Ala-Glu-Glu-His

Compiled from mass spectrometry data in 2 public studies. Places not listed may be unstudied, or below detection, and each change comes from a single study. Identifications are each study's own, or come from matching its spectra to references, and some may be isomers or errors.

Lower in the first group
- trophozoite-stage Plasmodium falciparum 3D7 parasites in cultured human red blood cells; atovaquone vs DMSO: 1.6-fold (n=4)
- trophozoite-stage Plasmodium falciparum 3D7 parasites in cultured human red blood cells; MMV000073 vs DMSO: quantified only in DMSO control (n=4)
- trophozoite-stage Plasmodium falciparum 3D7 parasites in cultured human red blood cells; MMV397264 vs DMSO: quantified only in DMSO control (n=4)
- trophozoite-stage Plasmodium falciparum 3D7 parasites in cultured human red blood cells; OSM-S-313 vs DMSO: quantified only in DMSO control (n=4)
- magnet-purified trophozoite-stage Plasmodium falciparum 3D7-infected human red blood cells; compound 25 vs DMSO: 2.1-fold (n=4)